At1g78800 (Alpha-1,3/1,6-mannosyltransferase ALG2), Arabidopsis thaliana [AT1G78800]

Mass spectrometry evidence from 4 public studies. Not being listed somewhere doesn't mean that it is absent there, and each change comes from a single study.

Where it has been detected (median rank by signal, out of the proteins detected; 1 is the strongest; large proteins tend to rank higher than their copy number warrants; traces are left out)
- root; rank 4000 of 7800 (2 studies, 2600 to 5400)
- seed; rank 4700 of 7800 (1 study)

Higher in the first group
- nitrogen starvation vs control with nitrogen, in atg5 knockout [Arabidopsis thaliana plants]: quantified only in atg5 N starvation (n=4)